**Plasmodium falciparum PF3D7_0928900 (Guanylate kinase)**

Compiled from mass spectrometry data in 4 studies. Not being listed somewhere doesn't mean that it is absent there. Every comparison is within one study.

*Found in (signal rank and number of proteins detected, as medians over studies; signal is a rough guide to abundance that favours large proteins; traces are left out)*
• stage V gametocytes  rank 630 of 2300 (1 study)
• cultured cells  rank 1400 of 3800 (2 studies, 1100 to 1700)
• asexual blood stage (Plasmodium falciparum with Homo sapiens)  rank 2700 of 5900 (1 study)
• gametocytes  rank 2900 of 4700 (1 study)

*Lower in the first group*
• Plasmodium falciparum gametocytes in cultured human red blood cells; GD1 knockout vs wild type, day 3: 1.8× (n=5)